**RNF20 (E3 ubiquitin protein ligase), Chlorocebus sabaeus**

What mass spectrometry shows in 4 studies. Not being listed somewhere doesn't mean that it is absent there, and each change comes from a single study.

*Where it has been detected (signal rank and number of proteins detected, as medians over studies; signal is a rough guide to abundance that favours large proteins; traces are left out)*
Vero E6 cells: no. 1000 of 5100 (2 studies, 340 to 1700)
Vero E6 cells (Chlorocebus sabaeus with Severe acute respiratory syndrome coronavirus 2): no. 1800 of 4400 (3 studies, 330 to 2600)
COS-7 cells: no. 3900 of 7900 (1 study)